Title: 16-Hydroxyhexadecanoic acid

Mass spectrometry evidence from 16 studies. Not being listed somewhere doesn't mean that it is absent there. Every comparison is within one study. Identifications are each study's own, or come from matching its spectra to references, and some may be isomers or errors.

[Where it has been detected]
blood plasma (Homo sapiens) — 3 studies
blood serum (Homo sapiens) — 2 studies
blood serum (Mus musculus) — 2 studies
saliva (Homo sapiens) — 1 study
intestinal lumen (Homo sapiens) — 1 study
stool (Homo sapiens) — 1 study
A549 cells (Homo sapiens) — 1 study
A549 cells (Homo sapiens with Rickettsia parkeri) — 1 study
urine (Homo sapiens) — 1 study
clear cell renal cell carcinoma (Homo sapiens) — 1 study
kidney (Homo sapiens) — 1 study
liver (Macaca fascicularis) — 1 study
blood serum (Macaca fascicularis) — 1 study
hepatic portal vein serum (Macaca fascicularis) — 1 study
liver (Mus musculus) — 1 study
tumor-infiltrating neutrophils (Mus musculus) — 1 study
cecal contents (Mus musculus) — 1 study
cecal contents (Mus musculus with Eggerthella lenta) — 1 study
large intestine contents (Mus musculus) — 1 study
large intestine contents (Mus musculus with Eggerthella lenta) — 1 study
small intestine contents (Mus musculus) — 1 study
small intestine contents (Mus musculus with Eggerthella lenta) — 1 study
colon (Mus musculus) — 1 study

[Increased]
3 h after moderate-intensity exercise vs before exercise, in blood plasma of untrained adult men in the moderate-intensity exercise arm: 1.6-fold (n=9)